atpB ATP synthase subunit a, Staphylococcus aureus

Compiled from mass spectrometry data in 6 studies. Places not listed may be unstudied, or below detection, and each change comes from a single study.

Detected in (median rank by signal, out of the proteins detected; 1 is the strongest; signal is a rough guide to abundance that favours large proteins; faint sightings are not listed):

• cultured cells [no. 620 of 1500 (6 studies, 390 to 720)]

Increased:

• ciprofloxacin-resistant Staphylococcus aureus (strain NCTC 8325 background); A549 cell infection environment vs TSB medium: 1.6-fold (n=3)
• ciprofloxacin-sensitive Staphylococcus aureus (strain NCTC 8325 background); A549 cell infection environment vs TSB medium: 2.1-fold (n=3)

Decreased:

• Staphylococcus aureus USA300 JE2 cultures in BHI broth; cefazolin (16 µg/mL) vs untreated: 1.7-fold (n=3)

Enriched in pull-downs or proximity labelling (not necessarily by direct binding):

• Staphylococcus aureus USA300 Lac (JE2) cells, UV-irradiated, biotin-clicked and streptavidin-enriched; 6 µM L15 probe vs DMSO: 3-fold (n=4)